Canis lupus CSNK1A1 (Protein kinase domain-containing protein)

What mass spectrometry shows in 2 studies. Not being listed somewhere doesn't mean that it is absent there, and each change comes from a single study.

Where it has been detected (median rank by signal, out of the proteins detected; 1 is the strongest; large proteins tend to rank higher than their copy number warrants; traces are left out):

- cerebrospinal fluid [no. 300 of 1000 (1 study)]
- endothelial colony-forming cells [no. 3100 of 7200 (1 study)]

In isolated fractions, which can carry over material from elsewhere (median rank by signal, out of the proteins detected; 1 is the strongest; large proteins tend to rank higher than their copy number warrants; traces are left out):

- cerebrospinal fluid, depleted of abundant proteins [no. 320 of 1100 (1 study)]